**Tc00.1047053506789.280, Purine nucleoside phosphorylase in Trypanosoma cruzi**

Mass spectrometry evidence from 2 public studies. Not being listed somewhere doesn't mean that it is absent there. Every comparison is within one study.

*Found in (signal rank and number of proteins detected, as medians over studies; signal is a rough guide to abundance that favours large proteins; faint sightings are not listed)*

* epimastigotes [#200 of 7500 (1 study)]
* trypomastigotes [#390 of 3400 (1 study)]
* cultured cells [#440 of 1900 (1 study)]
* amastigotes [#1100 of 4700 (1 study)]

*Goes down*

* amastigote vs epimastigote stage, in Trypanosoma cruzi CL Brener parasites: 7.5-fold (n=8)